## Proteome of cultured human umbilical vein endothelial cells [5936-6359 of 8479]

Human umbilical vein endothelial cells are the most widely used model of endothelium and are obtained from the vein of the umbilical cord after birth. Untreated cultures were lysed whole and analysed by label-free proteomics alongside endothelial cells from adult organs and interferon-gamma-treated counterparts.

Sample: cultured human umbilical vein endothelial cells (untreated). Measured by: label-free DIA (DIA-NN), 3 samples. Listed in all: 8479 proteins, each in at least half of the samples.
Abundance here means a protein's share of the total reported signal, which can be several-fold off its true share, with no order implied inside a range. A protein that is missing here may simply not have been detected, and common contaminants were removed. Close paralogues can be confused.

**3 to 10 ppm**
- ABCA6 – ATP-binding cassette sub-family A member 6
- ABCB10 – ATP-binding cassette sub-family B member 10, mitochondrial
- ABL1 – Tyrosine-protein kinase ABL1
- ACP6 – Lysophosphatidic acid phosphatase type 6
- ACSS1 – Acetyl-coenzyme A synthetase 2-like, mitochondrial
- ACTR6 – Actin-related protein 6
- ACYP2 – Acylphosphatase-2
- ADARB1 – Double-stranded RNA-specific editase 1
- ADAT3 – Probable inactive tRNA-specific adenosine deaminase-like protein 3
- ADGRG1 – Adhesion G-protein coupled receptor G1
- ADPRH – ADP-ribosylhydrolase ARH1
- AGO3 – Protein argonaute-3
- AKAP10 – A-kinase anchor protein 10, mitochondrial
- AKR1C2/AKR1C1 – Aldo-keto reductase family 1 member C2
- ALDH5A1 – Succinate-semialdehyde dehydrogenase, mitochondrial
- ALKBH1 – Nucleic acid dioxygenase ALKBH1
- ALS2 – Alsin
- AMOTL2 – Angiomotin-like protein 2
- ANKRD13D – Ankyrin repeat domain-containing protein 13D
- ANKRD40 – Ankyrin repeat domain-containing protein 40
- ANKRD54 – Ankyrin repeat domain-containing protein 54
- ANTXR2 – Anthrax toxin receptor 2
- AP3S2 – AP-3 complex subunit sigma-2
- AP5S1 – AP-5 complex subunit sigma-1
- ARHGAP10 – Rho GTPase-activating protein 10
- ARHGAP12 – Rho GTPase-activating protein 12
- ARHGEF37 – Rho guanine nucleotide exchange factor 37
- ARL6 – ADP-ribosylation factor-like protein 6
- ASPM – Abnormal spindle-like microcephaly-associated protein
- ATG4A – Cysteine protease ATG4A
- ATR – Serine/threonine-protein kinase ATR
- B4GALT5 – Beta-1,4-galactosyltransferase 5
- BAG2 – BAG family molecular chaperone regulator 2
- BCAR3 – Breast cancer anti-estrogen resistance protein 3
- BCL7B – B-cell CLL/lymphoma 7 protein family member B
- BEND3 – BEN domain-containing protein 3
- BICD1 – Protein bicaudal D homolog 1
- BLTP2 – Bridge-like lipid transfer protein family member 2
- BMPER – BMP-binding endothelial regulator protein
- BPHL – Serine hydrolase BPHL
- BRPF1 – Peregrin
- BSDC1 – BSD domain-containing protein 1
- C19orf12 – Protein C19orf12
- C6orf47 – Uncharacterized protein C6orf47
- C9orf78 – Splicing factor C9orf78
- CACUL1 – CDK2-associated and cullin domain-containing protein 1
- CAP2 – Adenylyl cyclase-associated protein 2
- CARD11 – Caspase recruitment domain-containing protein 11
- CASP8 – Caspase-8
- CASTOR2 – Cytosolic arginine sensor for mTORC1 subunit 2
- CBARP – Voltage-dependent calcium channel beta subunit-associated regulatory protein
- CCDC51 – Mitochondrial potassium channel
- CCDC59 – Thyroid transcription factor 1-associated protein 26
- CCDC85B – Coiled-coil domain-containing protein 85B
- CCDC97 – Coiled-coil domain-containing protein 97
- CCDC9B – Coiled-coil domain-containing protein 9B
- CCND2 – G1/S-specific cyclin-D2
- CCNT1 – Cyclin-T1
- CCNT2 – Cyclin-T2
- CD200 – OX-2 membrane glycoprotein
- CD68 – Macrosialin
- CD82 – CD82 antigen
- CDC42EP3 – Cdc42 effector protein 3
- CDK13 – Cyclin-dependent kinase 13
- CDYL – Chromodomain Y-like protein
- CDYL2 – Chromodomain Y-like protein 2
- CENPB – Major centromere autoantigen B
- CENPT – Centromere protein T
- CEP131 – Centrosomal protein of 131 kDa
- CEP43 – Centrosomal protein 43
- CEP85 – Centrosomal protein of 85 kDa
- CEP97 – Centrosomal protein of 97 kDa
- CERS1 – Ceramide synthase 1
- CETN3 – Centrin-3
- CHEK2 – Serine/threonine-protein kinase Chk2
- CHKA – Choline kinase alpha
- CHN1 – N-chimaerin
- CIAO3 – Cytosolic iron-sulfur assembly component 3
- CIP2A – Protein CIP2A
- CIR1 – Corepressor interacting with RBPJ 1
- CKS2 – Cyclin-dependent kinases regulatory subunit 2
- CLDN11 – Claudin-11
- CLDND1 – Claudin domain-containing protein 1
- CLEC1A – C-type lectin domain family 1 member A
- CNOT4 – CCR4-NOT transcription complex subunit 4
- CNOT6 – CCR4-NOT transcription complex subunit 6
- CNOT8 – CCR4-NOT transcription complex subunit 8
- COL6A2 – Collagen alpha-2(VI) chain
- COPZ2 – Coatomer subunit zeta-2
- CRTC2 – CREB-regulated transcription coactivator 2
- CRYBG1 – Beta/gamma crystallin domain-containing protein 1
- CRYBG3 – Very large A-kinase anchor protein
- CTSH – Pro-cathepsin H
- CTU1 – Cytoplasmic tRNA 2-thiolation protein 1
- CUEDC2 – CUE domain-containing protein 2
- CYB561A3 – Lysosomal membrane ascorbate-dependent ferrireductase CYB561A3
- CYBC1 – Cytochrome b-245 chaperone 1
- CYTH1 – Cytohesin-1
- DACH1 – Dachshund homolog 1
- DCLK1 – Serine/threonine-protein kinase DCLK1
- DDA1 – DET1- and DDB1-associated protein 1
- DDX59 – Probable ATP-dependent RNA helicase DDX59
- DESI2 – Deubiquitinase DESI2
- DGKZ – Diacylglycerol kinase zeta
- DHTKD1 – 2-oxoadipate dehydrogenase complex component E1
- DHX35 – Probable ATP-dependent RNA helicase DHX35
- DLEC1 – Deleted in lung and esophageal cancer protein 1
- DMXL1 – DmX-like protein 1
- DNAJB2 – DnaJ homolog subfamily B member 2
- DNAJC30 – DnaJ homolog subfamily C member 30, mitochondrial
- DOK1 – Docking protein 1
- DPH2 – 2-(3-amino-3-carboxypropyl)histidine synthase subunit 2
- DPP8 – Dipeptidyl peptidase 8
- DPY19L4 – Probable C-mannosyltransferase DPY19L4
- DTX3L – E3 ubiquitin-protein ligase DTX3L
- DVL3 – Segment polarity protein dishevelled homolog DVL-3
- EDEM2 – ER degradation-enhancing alpha-mannosidase-like protein 2
- ELP6 – Elongator complex protein 6
- ENGASE – Cytosolic endo-beta-N-acetylglucosaminidase
- EP300 – Histone acetyltransferase p300
- EPG5 – Ectopic P granules protein 5 homolog
- ERCC6 – DNA excision repair protein ERCC-6
- ETNK1 – Ethanolamine kinase 1
- EXTL3 – Exostosin-like 3
- FAM174A – Membrane protein FAM174A
- FAM174B – Membrane protein FAM174B
- FAM177A1 – Protein FAM177A1
- FAM219A – Protein FAM219A
- FAM98C – Protein FAM98C
- FAS – Tumor necrosis factor receptor superfamily member 6
- FBXL20 – F-box/LRR-repeat protein 20
- FBXO11 – F-box only protein 11
- FBXO4 – F-box only protein 4
- FBXO44 – F-box only protein 44
- FCHSD1 – F-BAR and double SH3 domains protein 1
- FIG4 – Polyphosphoinositide phosphatase
- FKRP – Ribitol 5-phosphate transferase FKRP
- FLCN – Folliculin
- FURIN – Furin
- GARRE1 – Granule associated Rac and RHOG effector protein 1
- GATA3 – Trans-acting T-cell-specific transcription factor GATA-3
- GDAP1 – Ganglioside-induced differentiation-associated protein 1
- GEMIN8 – Gem-associated protein 8
- GIGYF1 – GRB10-interacting GYF protein 1
- GIMAP6 – GTPase IMAP family member 6
- GINS3 – DNA replication complex GINS protein PSF3
- GINS4 – DNA replication complex GINS protein SLD5
- GPAT4 – Glycerol-3-phosphate acyltransferase 4
- GPN2 – GPN-loop GTPase 2
- GPR89A/GPR89B – Golgi pH regulator A
- GPX7 – Glutathione peroxidase 7
- GTPBP6 – Putative GTP-binding protein 6
- HDAC8 – Histone deacetylase 8
- HELZ – Probable helicase with zinc finger domain
- HELZ2 – 3'-5' exoribonuclease HELZ2
- HINT3 – Adenosine 5'-monophosphoramidase HINT3
- HMBOX1 – Homeobox-containing protein 1
- HSCB – Iron-sulfur cluster co-chaperone protein HscB
- IFT56 – Intraflagellar transport protein 56
- IFT70A/IFT70B – Intraflagellar transport protein 70A
- IL17RA – Interleukin-17 receptor A
- IL4I1 – L-amino-acid oxidase
- INO80C – INO80 complex subunit C
- INPP5A – Inositol polyphosphate-5-phosphatase A
- INTS6 – Integrator complex subunit 6
- IP6K1 – Inositol hexakisphosphate kinase 1
- IQGAP3 – Ras GTPase-activating-like protein IQGAP3
- JADE3 – Protein Jade-3
- JUNB – Transcription factor JunB
- KATNA1 – Katanin p60 ATPase-containing subunit A1
- KATNB1 – Katanin p80 WD40 repeat-containing subunit B1
- KCTD15 – BTB/POZ domain-containing protein KCTD15
- KDM3A – Lysine-specific demethylase 3A
- KHDC4 – KH homology domain-containing protein 4
- KIAA1217 – Sickle tail protein homolog
- KIF11 – Kinesin-like protein KIF11
- KIF23 – Kinesin-like protein KIF23
- KIF3A – Kinesin-like protein KIF3A
- KIF3C/KIF3B – Kinesin-like protein KIF3C
- KIF4A – Chromosome-associated kinesin KIF4A
- KLHDC4 – Kelch domain-containing protein 4
- KLHL11 – Kelch-like protein 11
- KMT2D – Histone-lysine N-methyltransferase 2D
- L2HGDH – L-2-hydroxyglutarate dehydrogenase, mitochondrial
- LAMA3 – Laminin subunit alpha-3
- LATS2 – Serine/threonine-protein kinase LATS2
- LBH – Protein LBH
- LDLR – Low-density lipoprotein receptor
- LIPG – Endothelial lipase
- LRCH4 – Leucine-rich repeat and calponin homology domain-containing protein 4
- LRP1 – Prolow-density lipoprotein receptor-related protein 1
- LRRC42 – Leucine-rich repeat-containing protein 42
- LYVE1 – Lymphatic vessel endothelial hyaluronic acid receptor 1
- MAGED4 – Melanoma-associated antigen D4
- MAN1C1 – Mannosyl-oligosaccharide 1,2-alpha-mannosidase IC
- MAP7D3 – MAP7 domain-containing protein 3
- MAPKAP1 – Target of rapamycin complex 2 subunit MAPKAP1
- MCOLN1 – Mucolipin-1
- MED22 – Mediator of RNA polymerase II transcription subunit 22
- MED27 – Mediator of RNA polymerase II transcription subunit 27
- MED4 – Mediator of RNA polymerase II transcription subunit 4
- MED6 – Mediator of RNA polymerase II transcription subunit 6
- MGA – MAX gene-associated protein
- MGAT4B – Alpha-1,3-mannosyl-glycoprotein 4-beta-N-acetylglucosaminyltransferase B
- MGAT5 – Alpha-1,6-mannosylglycoprotein 6-beta-N-acetylglucosaminyltransferase A
- MICALL2 – MICAL-like protein 2
- MID1 – E3 ubiquitin-protein ligase Midline-1
- MILR1 – Allergin-1
- MKNK1 – MAP kinase-interacting serine/threonine-protein kinase 1
- MLXIP – MLX-interacting protein
- MMAA – Methylmalonic aciduria type A protein, mitochondrial
- MOB3A – MOB kinase activator 3A
- MON1A – Vacuolar fusion protein MON1 homolog A
- MON1B – Vacuolar fusion protein MON1 homolog B
- MTCL2 – Microtubule cross-linking factor 2
- MUL1 – Mitochondrial ubiquitin ligase activator of NFKB 1
- MYORG – Myogenesis-regulating glycosidase
- NAA38 – N-alpha-acetyltransferase 38, NatC auxiliary subunit
- NADK – NAD kinase
- NANP – N-acylneuraminate-9-phosphatase
- NBEA – Neurobeachin
- NEK3 – Serine/threonine-protein kinase Nek3
- NEMP1 – Nuclear envelope integral membrane protein 1
- NHEJ1 – Non-homologous end-joining factor 1
- NKAP – NF-kappa-B-activating protein
- NKTR – NK-tumor recognition protein
- NOL8 – Nucleolar protein 8
- NOM1 – Nucleolar MIF4G domain-containing protein 1
- NPRL3 – GATOR1 complex protein NPRL3
- NR2C2 – Nuclear receptor subfamily 2 group C member 2
- NSMCE3 – Non-structural maintenance of chromosomes element 3 homolog
- NSMCE4A – Non-structural maintenance of chromosomes element 4 homolog A
- NUDT11 – Diphosphoinositol polyphosphate phosphohydrolase 3-beta
- NUDT8 – Mitochondrial coenzyme A diphosphatase NUDT8
- NYNRIN – Protein NYNRIN
- OCLN – Occludin
- ORC4 – Origin recognition complex subunit 4
- ORMDL2 – ORM1-like protein 2
- ORMDL3 – ORM1-like protein 3
- OSBPL10 – Oxysterol-binding protein-related protein 10
- OSBPL7 – Oxysterol-binding protein-related protein 7
- P4HTM – Transmembrane prolyl 4-hydroxylase
- PAN2 – PAN2-PAN3 deadenylation complex catalytic subunit PAN2
- PAN3 – PAN2-PAN3 deadenylation complex subunit PAN3
- PARG – Poly(ADP-ribose) glycohydrolase
- PARP10 – Protein mono-ADP-ribosyltransferase PARP10
- PARP9 – Protein mono-ADP-ribosyltransferase PARP9
- PBX2 – Pre-B-cell leukemia transcription factor 2
- PCBP4 – Poly(rC)-binding protein 4
- PDCD2 – Programmed cell death protein 2
- PDCD2L – Programmed cell death protein 2-like
- PDE4D – 3',5'-cyclic-AMP phosphodiesterase 4D
- PDE8A – High affinity cAMP-specific and IBMX-insensitive 3',5'-cyclic phosphodiesterase 8A
- PDF – Peptide deformylase, mitochondrial
- PDGFA – Platelet-derived growth factor subunit A
- PEX3 – Peroxisomal biogenesis factor 3
- PHACTR2 – Phosphatase and actin regulator 2
- PHF10 – PHD finger protein 10
- PIAS1 – E3 SUMO-protein ligase PIAS1
- PICK1 – PRKCA-binding protein
- PIGO – GPI ethanolamine phosphate transferase 3, catalytic subunit
- PIGU – GPI-anchor transamidase component PIGU
- PIP5K1A – Phosphatidylinositol 4-phosphate 5-kinase type-1 alpha
- PKD2 – Polycystin-2
- PLEKHG5 – Pleckstrin homology domain-containing family G member 5
- PLXNA3 – Plexin-A3
- PMS2 – Mismatch repair endonuclease PMS2
- PNKD – Probable thioesterase PNKD
- PNMA1 – Paraneoplastic antigen Ma1
- PNPLA4 – Patatin-like phospholipase domain-containing protein 4
- POLG – DNA polymerase subunit gamma-1
- POLR3K – DNA-directed RNA polymerase III subunit RPC10
- POT1 – Protection of telomeres protein 1
- POU2F1 – POU domain, class 2, transcription factor 1
- PPDPF – Pancreatic progenitor cell differentiation and proliferation factor
- PPM1D – Protein phosphatase 1D
- PPP3CB – Serine/threonine-protein phosphatase 2B catalytic subunit beta isoform
- PPP3R1 – Calcineurin subunit B type 1
- PRDM2 – PR domain zinc finger protein 2
- PRIM1 – DNA primase small subunit
- PRKRIP1 – PRKR-interacting protein 1
- PRPF18 – Pre-mRNA-splicing factor 18
- PRR12 – Proline-rich protein 12
- PSMB10 – Proteasome subunit beta type-10
- RAB11FIP1 – Rab11 family-interacting protein 1
- RAB31 – Ras-related protein Rab-31
- RALGPS2 – Ras-specific guanine nucleotide-releasing factor RalGPS2
- RAPGEF6 – Rap guanine nucleotide exchange factor 6
- RBM24/RBM38 – RNA-binding protein 24
- RBM41 – RNA-binding protein 41
- RBPMS2/RBPMS – RNA-binding protein with multiple splicing 2
- REEP4 – Receptor expression-enhancing protein 4
- RELN – Reelin
- RERE – Arginine-glutamic acid dipeptide repeats protein
- REXO4 – RNA exonuclease 4
- RGS10 – Regulator of G-protein signaling 10
- RGS12 – Regulator of G-protein signaling 12
- RIC1 – Guanine nucleotide exchange factor subunit RIC1
- RIN1 – Ras and Rab interactor 1
- RIOK1 – Serine/threonine-protein kinase RIO1
- RLF – Zinc finger protein Rlf
- RLIG1 – RNA ligase 1
- RNF13 – E3 ubiquitin-protein ligase RNF13
- RNF138 – E3 ubiquitin-protein ligase RNF138
- RNF169 – E3 ubiquitin-protein ligase RNF169
- ROR1 – Inactive tyrosine-protein kinase transmembrane receptor ROR1
- RPAIN – RPA-interacting protein
- RPGR – X-linked retinitis pigmentosa GTPase regulator
- RPS6KB2 – Ribosomal protein S6 kinase beta-2
- RPUSD2 – Pseudouridylate synthase RPUSD2
- RSRC1 – Serine/Arginine-related protein 53
- RUFY3 – Protein RUFY3
- RWDD1 – RWD domain-containing protein 1
- RXRB – Retinoic acid receptor RXR-beta
- SAMD9L – Sterile alpha motif domain-containing protein 9-like
- SAP30 – Histone deacetylase complex subunit SAP30
- SCYL3 – Protein-associating with the carboxyl-terminal domain of ezrin
- SDR39U1 – Epimerase family protein SDR39U1
- SERPINF1 – Pigment epithelium-derived factor
- SETD2 – Histone-lysine N-methyltransferase SETD2
- SETX – Probable helicase senataxin
- SGF29 – SAGA-associated factor 29
- SGSM3 – Small G protein signaling modulator 3
- SH3RF3 – E3 ubiquitin-protein ligase SH3RF3
- SH3TC1 – SH3 domain and tetratricopeptide repeat-containing protein 1
- SIRT3 – NAD-dependent protein deacetylase sirtuin-3, mitochondrial
- SLBP – Histone RNA hairpin-binding protein
- SLC25A17 – Peroxisomal membrane protein PMP34
- SLC25A32 – Solute carrier family 25 member 32
- SLC25A52/SLC25A51 – Mitochondrial nicotinamide adenine dinucleotide transporter SLC25A52
- SLC29A3 – Equilibrative nucleoside transporter 3
- SLC2A6 – Solute carrier family 2, facilitated glucose transporter member 6
- SLC39A14 – Metal cation symporter ZIP14
- SLCO2A1 – Solute carrier organic anion transporter family member 2A1
- SMURF2 – E3 ubiquitin-protein ligase SMURF2
- SNX19 – Sorting nexin-19
- SNX24 – Sorting nexin-24
- SP3 – Transcription factor Sp3
- SPDL1 – Protein Spindly
- SPINDOC – Spindlin interactor and repressor of chromatin-binding protein
- SRGAP1 – SLIT-ROBO Rho GTPase-activating protein 1
- SRXN1 – Sulfiredoxin-1
- ST3GAL1 – CMP-N-acetylneuraminate-beta-galactosamide-alpha-2,3-sialyltransferase 1
- ST7 – Suppressor of tumorigenicity 7 protein
- STEAP1 – STEAP1 protein
- STS – Steryl-sulfatase
- STX11 – Syntaxin-11
- SUPT7L – STAGA complex 65 subunit gamma
- SURF1 – Surfeit locus protein 1
- SUZ12 – Polycomb protein SUZ12
- TAF6 – Transcription initiation factor TFIID subunit 6
- TANC2 – Protein TANC2
- TBC1D20 – TBC1 domain family member 20
- TBC1D22B – TBC1 domain family member 22B
- TBC1D8B – TBC1 domain family member 8B
- TCF20 – Transcription factor 20
- TCF3 – Transcription factor E2-alpha
- TDP2 – Tyrosyl-DNA phosphodiesterase 2
- TDRD7 – Tudor domain-containing protein 7
- TDRP – Testis development-related protein
- TEAD4 – Transcriptional enhancer factor TEF-3
- TEP1 – Telomerase protein component 1
- TEX30 – Testis-expressed protein 30
- TGFBI – Transforming growth factor-beta-induced protein ig-h3
- THEM4 – Acyl-coenzyme A thioesterase THEM4
- THUMPD3 – tRNA (guanine(6)-N(2))-methyltransferase THUMP3
- TMEM132A – Transmembrane protein 132A
- TMEM14C – Transmembrane protein 14C
- TMEM168 – Transmembrane protein 168
- TMEM237 – Transmembrane protein 237
- TMEM44 – Transmembrane protein 44
- TMEM68 – DGAT1/2-independent enzyme synthesizing storage lipids
- TMEM87B – Transmembrane protein 87B
- TMSB15A/TMSB15B – Thymosin beta-15A
- TNFRSF12A – Tumor necrosis factor receptor superfamily member 12A
- TNFRSF1A – Tumor necrosis factor receptor superfamily member 1A
- TOP3B – DNA topoisomerase 3-beta-1
- TOX2 – TOX high mobility group box family member 2
- TPK1 – Thiamine pyrophosphokinase 1
- TPX2 – Targeting protein for Xklp2
- TRAPPC10 – Trafficking protein particle complex subunit 10
- TREX1 – Three-prime repair exonuclease 1
- TRIM11 – E3 ubiquitin-protein ligase TRIM11
- TRIM38 – E3 ubiquitin-protein ligase TRIM38
- TRMT10A – tRNA methyltransferase 10 homolog A
- TRMU – Mitochondrial tRNA-specific 2-thiouridylase 1
- TRPC4AP – Short transient receptor potential channel 4-associated protein
- TSPYL1 – Testis-specific Y-encoded-like protein 1
- TTC13 – Tetratricopeptide repeat protein 13
- TTC3 – E3 ubiquitin-protein ligase TTC3
- TTL – Tubulin--tyrosine ligase
- TUSC3 – Dolichyl-diphosphooligosaccharide--protein glycosyltransferase subunit TUSC3
- TUT7 – Terminal uridylyltransferase 7
- TXLNG – Gamma-taxilin
- TYW5 – tRNA wybutosine-synthesizing protein 5
- UBAC1 – Ubiquitin-associated domain-containing protein 1
- UIMC1 – BRCA1-A complex subunit RAP80
- URGCP – Up-regulator of cell proliferation
- USF1 – Upstream stimulatory factor 1
- VARS2 – Valine--tRNA ligase, mitochondrial
- VGLL4 – Transcription cofactor vestigial-like protein 4
- WDFY3 – WD repeat and FYVE domain-containing protein 3
- WDR7 – WD repeat-containing protein 7
- WRAP53 – Telomerase Cajal body protein 1
- WWC3 – Protein WWC3
- XPA – DNA repair protein complementing XP-A cells
- YEATS4 – YEATS domain-containing protein 4
- YPEL5 – Protein yippee-like 5
- ZBED1 – E3 SUMO-protein ligase ZBED1
- ZBTB2 – Zinc finger and BTB domain-containing protein 2
- ZBTB7A – Zinc finger and BTB domain-containing protein 7A
- ZCRB1 – Zinc finger CCHC-type and RNA-binding motif-containing protein 1
- ZDHHC8 – Palmitoyltransferase ZDHHC8
- ZFAND6 – AN1-type zinc finger protein 6
- ZFC3H1 – Zinc finger C3H1 domain-containing protein
- ZGPAT – Zinc finger CCCH-type with G patch domain-containing protein
- ZMAT3 – Zinc finger matrin-type protein 3
- ZMYM2 – Zinc finger MYM-type protein 2
- ZNF143 – Zinc finger protein 143
- ZNF384 – Zinc finger protein 384
- ZNF521 – Zinc finger protein 521
- ZNF574 – Zinc finger protein 574
- ZNF593 – Zinc finger protein 593
- ZNF800 – Zinc finger protein 800